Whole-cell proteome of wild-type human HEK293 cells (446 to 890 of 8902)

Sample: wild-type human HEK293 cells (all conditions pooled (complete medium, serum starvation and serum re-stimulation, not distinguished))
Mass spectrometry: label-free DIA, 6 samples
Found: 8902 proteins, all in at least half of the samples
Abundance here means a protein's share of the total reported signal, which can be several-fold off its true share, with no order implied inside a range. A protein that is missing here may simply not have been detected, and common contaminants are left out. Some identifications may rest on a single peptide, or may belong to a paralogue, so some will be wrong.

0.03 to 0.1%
A1BG – Alpha-1B-glycoprotein
ABCE1 – ATP-binding cassette sub-family E member 1
ACAT1 – Acetyl-CoA acetyltransferase, mitochondrial
ACP1 – Low molecular weight phosphotyrosine protein phosphatase
AGPS – Alkyldihydroxyacetonephosphate synthase, peroxisomal
AIMP1 – Aminoacyl tRNA synthase complex-interacting multifunctional protein 1
AKR1B1 – Aldo-keto reductase family 1 member B1
ALDH18A1 – Delta-1-pyrroline-5-carboxylate synthase
ALDH3A2 – Aldehyde dehydrogenase family 3 member A2
ALYREF – THO complex subunit 4
ANP32A – Acidic leucine-rich nuclear phosphoprotein 32 family member A
AP2A1 – AP-2 complex subunit alpha-1
AP2B1 – AP-2 complex subunit beta
API5 – Apoptosis inhibitor 5
AQR – RNA helicase aquarius
ARCN1 – Coatomer subunit delta
ATAD3A – ATPase family AAA domain-containing protein 3A
ATIC – Bifunctional purine biosynthesis protein ATIC
ATP6V0D1 – V-type proton ATPase subunit d 1
ATP6V1B2 – V-type proton ATPase subunit B, brain isoform
BANF1 – Barrier-to-autointegration factor
BLMH – Bleomycin hydrolase
BRD2 – Bromodomain-containing protein 2
CAD – Multifunctional protein CAD
CBLL1 – E3 ubiquitin-protein ligase Hakai
CFL2 – Cofilin-2
CIRBP – Cold-inducible RNA-binding protein
CLIC1 – Chloride intracellular channel protein 1
CLTCL1 – Clathrin heavy chain 2
CMPK1 – UMP-CMP kinase
COPB2 – Coatomer subunit beta'
CORO1C – Coronin-1C
COX4I1 – Cytochrome c oxidase subunit 4 isoform 1, mitochondrial
COX5A – Cytochrome c oxidase subunit 5A, mitochondrial
COX7A2 – Cytochrome c oxidase subunit 7A2, mitochondrial
CPOX – Oxygen-dependent coproporphyrinogen-III oxidase, mitochondrial
CPSF6 – Cleavage and polyadenylation specificity factor subunit 6
CTNNBL1 – Beta-catenin-like protein 1
CTPS1 – CTP synthase 1
DARS1 – Aspartate--tRNA ligase, cytoplasmic
DBN1 – Drebrin
DDT – D-dopachrome decarboxylase
DDX1 – ATP-dependent RNA helicase DDX1
DDX18 – ATP-dependent RNA helicase DDX18
DDX23 – Probable ATP-dependent RNA helicase DDX23
DDX27 – Probable ATP-dependent RNA helicase DDX27
DDX39A – ATP-dependent RNA helicase DDX39A
DKC1 – H/ACA ribonucleoprotein complex subunit DKC1
DLD – Dihydrolipoyl dehydrogenase, mitochondrial
ECHS1 – Enoyl-CoA hydratase, mitochondrial
EIF2S1 – Eukaryotic translation initiation factor 2 subunit 1
EIF3B – Eukaryotic translation initiation factor 3 subunit B
EIF4G1 – Eukaryotic translation initiation factor 4 gamma 1
ERP44 – Endoplasmic reticulum resident protein 44
ESF1 – ESF1 homolog
ETF1 – Eukaryotic peptide chain release factor subunit 1
ETFDH – Electron transfer flavoprotein-ubiquinone oxidoreductase, mitochondrial
EWSR1 – RNA-binding protein EWS
FAM120A – Constitutive coactivator of PPAR-gamma-like protein 1
FTSJ3 – pre-rRNA 2'-O-ribose RNA methyltransferase FTSJ3
FUBP3 – Far upstream element-binding protein 3
G3BP1 – Ras GTPase-activating protein-binding protein 1
GDI2 – Rab GDP dissociation inhibitor beta
GPI – Glucose-6-phosphate isomerase
GRPEL1 – GrpE protein homolog 1, mitochondrial
GTF2I – General transcription factor II-I
HDAC1 – Histone deacetylase 1
HEATR1 – HEAT repeat-containing protein 1
HINT1 – Adenosine 5'-monophosphoramidase HINT1
HLA-C – HLA class I histocompatibility antigen, C alpha chain
HTT – Huntingtin
IARS1 – Isoleucine--tRNA ligase, cytoplasmic
IRS4 – Insulin receptor substrate 4
LARS2 – Leucine--tRNA ligase, mitochondrial
LEMD2 – LEM domain-containing protein 2
LRPPRC – Leucine-rich PPR motif-containing protein, mitochondrial
LSM3 – U6 snRNA-associated Sm-like protein LSm3
MANF – Mesencephalic astrocyte-derived neurotrophic factor
MCM6 – DNA replication licensing factor MCM6
MRPL9 – Large ribosomal subunit protein bL9m
MTHFD1L – Monofunctional C1-tetrahydrofolate synthase, mitochondrial
MYH9 – Myosin-9
MYL12B/MYL12A – Myosin regulatory light chain 12B
MYL6B – Myosin light chain 6B
MYO6 – Unconventional myosin-VI
NAP1L4 – Nucleosome assembly protein 1-like 4
NOP2 – 28S rRNA (cytosine(4447)-C(5))-methyltransferase
NSF – Vesicle-fusing ATPase
NUP93 – Nuclear pore complex protein Nup93
PAFAH1B3 – Platelet-activating factor acetylhydrolase IB subunit alpha1
PBRM1 – Protein polybromo-1
PCMT1 – Protein-L-isoaspartate(D-aspartate) O-methyltransferase
PDCD5 – Programmed cell death protein 5
PDHA1 – Pyruvate dehydrogenase E1 component subunit alpha, somatic form, mitochondrial
PES1 – Pescadillo homolog
PGD – 6-phosphogluconate dehydrogenase, decarboxylating
PKP2 – Plakophilin-2
PPIG – Peptidyl-prolyl cis-trans isomerase G
PRP4K – Serine/threonine-protein kinase PRP4 homolog
PSIP1 – PC4 and SFRS1-interacting protein
PSMA1 – Proteasome subunit alpha type-1
PSMA5 – Proteasome subunit alpha type-5
PSMA6 – Proteasome subunit alpha type-6
PSMC2 – 26S proteasome regulatory subunit 7
PTBP2 – Polypyrimidine tract-binding protein 2
PUF60 – Poly(U)-binding-splicing factor PUF60
RAB24 – Ras-related protein Rab-24
RAB5A – Ras-related protein Rab-5A
RAC3 – Ras-related C3 botulinum toxin substrate 3
RARS1 – Arginine--tRNA ligase, cytoplasmic
RBM17 – Splicing factor 45
RBM3 – RNA-binding protein 3
RCC2 – Protein RCC2
RCN2 – Reticulocalbin-2
RGPD8 – RANBP2-like and GRIP domain-containing protein 8
RPL21 – Large ribosomal subunit protein eL21
RPL28 – Large ribosomal subunit protein eL28
RPL32 – Large ribosomal subunit protein eL32
RPL34 – Large ribosomal subunit protein eL34
RPL39/RPL39P5 – Large ribosomal subunit protein eL39
RPS11 – Small ribosomal subunit protein uS17
RPS23 – Small ribosomal subunit protein uS12
RPS24 – Small ribosomal subunit protein eS24
RPS26 – Small ribosomal subunit protein eS26
RPS27 – Small ribosomal subunit protein eS27
RRP1 – Ribosomal RNA processing protein 1 homolog A
RRP1B – Ribosomal RNA processing protein 1 homolog B
RTN4 – Reticulon-4
SARS1 – Serine--tRNA ligase, cytoplasmic
SCRIB – Protein scribble homolog
SERBP1 – SERPINE1 mRNA-binding protein 1
SF1 – Splicing factor 1
SF3A1 – Splicing factor 3A subunit 1
SFXN1 – Sideroflexin-1
SKP1 – S-phase kinase-associated protein 1
SLC25A3 – Solute carrier family 25 member 3
SLC25A4 – ADP/ATP translocase 1
SLC25A6 – ADP/ATP translocase 3
SMARCA5 – SWI/SNF-related matrix-associated actin-dependent regulator of chromatin subfamily A member 5
SMC1A – Structural maintenance of chromosomes protein 1A
SNRPG – Small nuclear ribonucleoprotein G
SPTAN1 – Spectrin alpha chain, non-erythrocytic 1
SRP9 – Signal recognition particle 9 kDa protein
SRSF10 – Serine/arginine-rich splicing factor 10
SRSF11 – Serine/arginine-rich splicing factor 11
SRSF5 – Serine/arginine-rich splicing factor 5
STRAP – Serine-threonine kinase receptor-associated protein
STT3A – Dolichyl-diphosphooligosaccharide--protein glycosyltransferase subunit STT3A
SUPT16H – FACT complex subunit SPT16
TAF15 – TATA-binding protein-associated factor 2N
TARS1 – Threonine--tRNA ligase 1, cytoplasmic
THOC2 – THO complex subunit 2
TIMM13 – Mitochondrial import inner membrane translocase subunit Tim13
TKT – Transketolase
TOP1 – DNA topoisomerase 1
U2SURP – U2 snRNP-associated SURP motif-containing protein
UBE2N – Ubiquitin-conjugating enzyme E2 N
UBE2V1 – Ubiquitin-conjugating enzyme E2 variant 1
UPF1 – Regulator of nonsense transcripts 1
UPF2 – Regulator of nonsense transcripts 2
VAT1 – Synaptic vesicle membrane protein VAT-1 homolog
VPS35 – Vacuolar protein sorting-associated protein 35
WDR43 – WD repeat-containing protein 43
YARS1 – Tyrosine--tRNA ligase, cytoplasmic
ZC3H11A – Zinc finger CCCH domain-containing protein 11A
ZNF326 – DBIRD complex subunit ZNF326

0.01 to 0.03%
ABCD3 – ATP-binding cassette sub-family D member 3
ABCF1 – ATP-binding cassette sub-family F member 1
ACADM – Medium-chain specific acyl-CoA dehydrogenase, mitochondrial
ACAT2 – Acetyl-CoA acetyltransferase, cytosolic
ACO2 – Aconitate hydratase, mitochondrial
ACTA2 – Actin, aortic smooth muscle
ACTR2 – Actin-related protein 2
ACTR3 – Actin-related protein 3
ADH5 – Alcohol dehydrogenase class-3
ADSL – Adenylosuccinate lyase
AFDN – Afadin
AK1 – Adenylate kinase isoenzyme 1
ALCAM – CD166 antigen
ALDH7A1 – Alpha-aminoadipic semialdehyde dehydrogenase
AMD1 – S-adenosylmethionine decarboxylase proenzyme
ANP32B – Acidic leucine-rich nuclear phosphoprotein 32 family member B
ANXA6 – Annexin A6
AP2M1 – AP-2 complex subunit mu
APEX1 – DNA repair nuclease/redox regulator APEX1
APMAP – Adipocyte plasma membrane-associated protein
ARF4 – ADP-ribosylation factor 4
ARL6IP5 – PRA1 family protein 3
ARPC4 – Actin-related protein 2/3 complex subunit 4
ASCL4 – Achaete-scute homolog 4
ATL2 – Atlastin-2
ATP5F1D – ATP synthase F(1) complex subunit delta, mitochondrial
ATP5F1E/ATP5F1EP2 – ATP synthase F(1) complex subunit epsilon, mitochondrial
ATP5PD – ATP synthase peripheral stalk subunit d, mitochondrial
ATP6V0A1 – V-type proton ATPase 116 kDa subunit a 1
ATP6V1A – V-type proton ATPase catalytic subunit A
BOLA2 – BolA-like protein 2
BOP1 – Ribosome biogenesis protein BOP1
BYSL – Bystin
CACYBP – Calcyclin-binding protein
CAND1 – Cullin-associated NEDD8-dissociated protein 1
CAPRIN1 – Caprin-1
CBR1 – Carbonyl reductase [NADPH] 1
CBX1 – Chromobox protein homolog 1
CBX5 – Chromobox protein homolog 5
CCAR2 – Cell cycle and apoptosis regulator protein 2
CD81 – CD81 antigen
CD9 – CD9 antigen
CDK1 – Cyclin-dependent kinase 1
CELF1 – CUGBP Elav-like family member 1
CHAF1A – Chromatin assembly factor 1 subunit A
CHCHD3 – MICOS complex subunit MIC19
CHERP – Calcium homeostasis endoplasmic reticulum protein
CKMT1A – Creatine kinase U-type, mitochondrial
CLTA – Clathrin light chain A
CNPY2 – Protein canopy homolog 2
COIL – Coilin
COLGALT1 – Procollagen galactosyltransferase 1
COPA – Coatomer subunit alpha
COX6B1 – Cytochrome c oxidase subunit 6B1
COX6C – Cytochrome c oxidase subunit 6C
CPD – Carboxypeptidase D
CPSF7 – Cleavage and polyadenylation specificity factor subunit 7
CSTF2 – Cleavage stimulation factor subunit 2
CTNNB1 – Catenin beta-1
CTNND1 – Catenin delta-1
DDX42 – ATP-dependent RNA helicase DDX42
DDX46 – Probable ATP-dependent RNA helicase DDX46
DENR – Density-regulated protein
DHX30 – ATP-dependent RNA helicase DHX30
DLAT – Dihydrolipoyllysine-residue acetyltransferase component of pyruvate dehydrogenase complex, mitochondrial
DNAJA1 – DnaJ homolog subfamily A member 1
DRG1 – Developmentally-regulated GTP-binding protein 1
DSG2 – Desmoglein-2
DYNC1H1 – Cytoplasmic dynein 1 heavy chain 1
EEF1A2 – Elongation factor 1-alpha 2
EEF1E1 – Eukaryotic translation elongation factor 1 epsilon-1
EIF1 – Eukaryotic translation initiation factor 1
EIF1AX – Eukaryotic translation initiation factor 1A, X-chromosomal
EIF2S2 – Eukaryotic translation initiation factor 2 subunit 2
EIF2S3 – Eukaryotic translation initiation factor 2 subunit 3
EIF3A – Eukaryotic translation initiation factor 3 subunit A
EIF3E – Eukaryotic translation initiation factor 3 subunit E
EIF3F – Eukaryotic translation initiation factor 3 subunit F
EIF3G – Eukaryotic translation initiation factor 3 subunit G
EIF3I – Eukaryotic translation initiation factor 3 subunit I
EPB41L2 – Band 4.1-like protein 2
EPRS1 – Bifunctional glutamate/proline--tRNA ligase
EXOSC4 – Exosome complex component RRP41
FARSA – Phenylalanine--tRNA ligase alpha subunit
FIP1L1 – Pre-mRNA 3'-end-processing factor FIP1
FKBP10 – Peptidyl-prolyl cis-trans isomerase FKBP10
FKBP2 – Peptidyl-prolyl cis-trans isomerase FKBP2
FRAS1 – Extracellular matrix organizing protein FRAS1
FUCA1 – Tissue alpha-L-fucosidase
FXR2 – RNA-binding protein FXR2
GABARAPL2 – Gamma-aminobutyric acid receptor-associated protein-like 2
GAR1 – H/ACA ribonucleoprotein complex subunit 1
GET3 – ATPase GET3
GLA – Alpha-galactosidase A
GMPS – GMP synthase [glutamine-hydrolyzing]
GNG12 – Guanine nucleotide-binding protein G(I)/G(S)/G(O) subunit gamma-12
GOT1 – Aspartate aminotransferase, cytoplasmic
GRN – Progranulin
GTPBP4 – GTP-binding protein 4
H1-2 – Histone H1.2
HADH – Hydroxyacyl-coenzyme A dehydrogenase, mitochondrial
HARS1 – Histidine--tRNA ligase, cytoplasmic
HDGF – Hepatoma-derived growth factor
HDLBP – Vigilin
HEXB – Beta-hexosaminidase subunit beta
HK1 – Hexokinase-1
HMOX1 – Heme oxygenase 1
HNRNPLL – Heterogeneous nuclear ribonucleoprotein L-like
HNRNPUL1 – Heterogeneous nuclear ribonucleoprotein U-like protein 1
HPRT1 – Hypoxanthine-guanine phosphoribosyltransferase
HSP90AB4P – Putative heat shock protein HSP 90-beta 4
HSPA4L – Heat shock 70 kDa protein 4L
HYOU1 – Hypoxia up-regulated protein 1
IDH3A – Isocitrate dehydrogenase [NAD] subunit alpha, mitochondrial
IER5 – Immediate early response gene 5 protein
IK – Protein Red
IPO4 – Importin-4
IPO7 – Importin-7
JUP – Junction plakoglobin
KCNA4 – Potassium voltage-gated channel subfamily A member 4
KIF5B – Kinesin-1 heavy chain
KPNA6 – Importin subunit alpha-7
LANCL1 – Glutathione S-transferase LANCL1
LARS1 – Leucine--tRNA ligase, cytoplasmic
LAS1L – Ribosomal biogenesis protein LAS1L
LIN7C – Protein lin-7 homolog C
LONP1 – Lon protease homolog, mitochondrial
LRRC40 – Leucine-rich repeat-containing protein 40
LRRC47 – Leucine-rich repeat-containing protein 47
LSM6 – U6 snRNA-associated Sm-like protein LSm6
LSM7 – U6 snRNA-associated Sm-like protein LSm7
MAP1LC3B2/MAP1LC3B – Microtubule-associated protein 1 light chain 3 beta 2
MAPK1 – Mitogen-activated protein kinase 1
MARS1 – Methionine--tRNA ligase, cytoplasmic
MAT2A – S-adenosylmethionine synthase isoform type-2
MCM4 – DNA replication licensing factor MCM4
MDC1 – Mediator of DNA damage checkpoint protein 1
MESD – LRP chaperone MESD
MRE11 – Double-strand break repair protein MRE11
MSH6 – DNA mismatch repair protein Msh6
MTA2 – Metastasis-associated protein MTA2
MTREX – Exosome RNA helicase MTR4
MYDGF – Myeloid-derived growth factor
MYO5B – Unconventional myosin-Vb
NACA – Nascent polypeptide-associated complex subunit alpha, muscle-specific form
NAPA – Alpha-soluble NSF attachment protein
NAT10 – RNA cytidine acetyltransferase
NDUFS1 – NADH-ubiquinone oxidoreductase 75 kDa subunit, mitochondrial
NDUFS3 – NADH dehydrogenase [ubiquinone] iron-sulfur protein 3, mitochondrial
NENF – Neudesin
NHP2 – H/ACA ribonucleoprotein complex subunit 2
NIN – Ninein
NOC2L – Nucleolar complex protein 2 homolog
NOL11 – Nucleolar protein 11
NOP56 – Nucleolar protein 56
NPC2 – NPC intracellular cholesterol transporter 2
NSA2 – Ribosome biogenesis protein NSA2 homolog
NSUN2 – RNA cytosine C(5)-methyltransferase NSUN2
NUDC – Nuclear migration protein nudC
NUDT21 – Cleavage and polyadenylation specificity factor subunit 5
NUP107 – Nuclear pore complex protein Nup107
NUP155 – Nuclear pore complex protein Nup155
NUP50 – Nuclear pore complex protein Nup50
NUP62 – Nuclear pore glycoprotein p62
NUP88 – Nuclear pore complex protein Nup88
NUP98 – Nuclear pore complex protein Nup98-Nup96
OLA1 – Obg-like ATPase 1
OPA1 – Dynamin-like GTPase OPA1, mitochondrial
PAFAH1B2 – Platelet-activating factor acetylhydrolase IB subunit alpha2
PALS2 – Protein PALS2
PDCD11 – Protein RRP5 homolog
PDCD6IP – Programmed cell death 6-interacting protein
PDHB – Pyruvate dehydrogenase E1 component subunit beta, mitochondrial
PELP1 – Proline-, glutamic acid- and leucine-rich protein 1
PGAM5 – Serine/threonine-protein phosphatase PGAM5, mitochondrial
PHF5A – PHD finger-like domain-containing protein 5A
PIN4 – Peptidyl-prolyl cis-trans isomerase NIMA-interacting 4
PKN2 – Serine/threonine-protein kinase N2
PLEC – Plectin
PLOD2 – Procollagen-lysine,2-oxoglutarate 5-dioxygenase 2
PLOD3 – Multifunctional procollagen lysine hydroxylase and glycosyltransferase LH3
PNN – Pinin
PNP – Purine nucleoside phosphorylase
POLR1C – DNA-directed RNA polymerases I and III subunit RPAC1
POLR2A – DNA-directed RNA polymerase II subunit RPB1
POLR2E – DNA-directed RNA polymerases I, II, and III subunit RPABC1
PPP1CB – Serine/threonine-protein phosphatase PP1-beta catalytic subunit
PPP2R2A – Serine/threonine-protein phosphatase 2A 55 kDa regulatory subunit B alpha isoform
PRDX4 – Peroxiredoxin-4
PRKAR1A – cAMP-dependent protein kinase type I-alpha regulatory subunit
PRPF38A – Pre-mRNA-splicing factor 38A
PRPF4 – U4/U6 small nuclear ribonucleoprotein Prp4
PRPF6 – Pre-mRNA-processing factor 6
PSMA2 – Proteasome subunit alpha type-2
PSMA3 – Proteasome subunit alpha type-3
PSMA7 – Proteasome subunit alpha type-7
PSMB1 – Proteasome subunit beta type-1
PSMB6 – Proteasome subunit beta type-6
PSMC3 – 26S proteasome regulatory subunit 6A
PSMD1 – 26S proteasome non-ATPase regulatory subunit 1
PSMD13 – 26S proteasome non-ATPase regulatory subunit 13
PSMD14 – 26S proteasome non-ATPase regulatory subunit 14
PSMD3 – 26S proteasome non-ATPase regulatory subunit 3
PSMD4 – 26S proteasome non-ATPase regulatory subunit 4
PSMD8 – 26S proteasome non-ATPase regulatory subunit 8
PWP2 – Periodic tryptophan protein 2 homolog
QKI – KH domain-containing RNA-binding protein QKI
RAB2A – Ras-related protein Rab-2A
RAB6B – Ras-related protein Rab-6B
RAB9B – Ras-related protein Rab-9B
RAD23B – UV excision repair protein RAD23 homolog B
RAD50 – DNA repair protein RAD50
RBM27 – RNA-binding protein 27
RBM6 – RNA-binding protein 6
RFC2 – Replication factor C subunit 2
RFC4 – Replication factor C subunit 4
RIOK1 – Serine/threonine-protein kinase RIO1
RNF40 – E3 ubiquitin-protein ligase BRE1B
RNH1 – Ribonuclease inhibitor
RPA1 – Replication protein A 70 kDa DNA-binding subunit
RPL7L1 – Ribosomal protein uL30-like
RPN2 – Dolichyl-diphosphooligosaccharide--protein glycosyltransferase subunit 2
RPS17 – Small ribosomal subunit protein eS17
RRS1 – Ribosome biogenesis regulatory protein homolog
RTCB – RNA-splicing ligase RtcB homolog
RTRAF – RNA transcription, translation and transport factor protein
SAMHD1 – Deoxynucleoside triphosphate triphosphohydrolase SAMHD1
SCRN2 – Secernin-2
SDCBP – Syntenin-1
SDHB – Succinate dehydrogenase [ubiquinone] iron-sulfur subunit, mitochondrial
SEC13 – Protein SEC13 homolog
SEPTIN7 – Septin-7
SEPTIN9 – Septin-9
SF3B6 – Splicing factor 3B subunit 6
SFN – 14-3-3 protein sigma
SHMT1 – Serine hydroxymethyltransferase, cytosolic
SLC2A1 – Solute carrier family 2, facilitated glucose transporter member 1
SLIT2 – Slit homolog 2 protein
SMARCA4 – SWI/SNF-related matrix-associated actin-dependent regulator of chromatin subfamily A member 4
SMARCE1 – SWI/SNF-related matrix-associated actin-dependent regulator of chromatin subfamily E member 1
SMU1 – WD40 repeat-containing protein SMU1
SNRPA – U1 small nuclear ribonucleoprotein A
SNW1 – SNW domain-containing protein 1
SON – Protein SON
SPCS1 – Signal peptidase complex subunit 1
SRP14 – Signal recognition particle 14 kDa protein
SSR1 – Translocon-associated protein subunit alpha
STRN4 – Striatin-4
STX7 – Syntaxin-7
TARS3 – Threonine--tRNA ligase 2, cytoplasmic
TASOR – Protein TASOR
TBCA – Tubulin-specific chaperone A
TCERG1 – Transcription elongation regulator 1
TIA1 – Cytotoxic granule associated RNA binding protein TIA1
TM9SF2 – Transmembrane 9 superfamily member 2
TMX1 – Thioredoxin-related transmembrane protein 1
TNPO1 – Transportin-1
TOP2B – DNA topoisomerase 2-beta
TUBB2B – Tubulin beta-2B chain
TXNDC17 – Thioredoxin domain-containing protein 17
UHRF1 – E3 ubiquitin-protein ligase UHRF1
UQCRC1 – Cytochrome b-c1 complex subunit 1, mitochondrial
UQCRFS1 – Cytochrome b-c1 complex subunit Rieske, mitochondrial
USP39 – Ubiquitin carboxyl-terminal hydrolase 39
USP9X – Ubiquitin carboxyl-terminal hydrolase 9X
UTP15 – U3 small nucleolar RNA-associated protein 15 homolog
VAPA – Vesicle-associated membrane protein-associated protein A
VDAC3 – Non-selective voltage-gated ion channel VDAC3
VRK1 – Serine/threonine-protein kinase VRK1
WDR1 – WD repeat-containing protein 1
WDR12 – Ribosome biogenesis protein WDR12
WDR18 – WD repeat-containing protein 18
WDR3 – WD repeat-containing protein 3
WDR64 – WD repeat-containing protein 64
WDR77 – Methylosome protein WDR77
XIAP – E3 ubiquitin-protein ligase XIAP
XPO1 – Exportin-1
ZFR – Zinc finger RNA-binding protein
ZNF687 – Zinc finger protein 687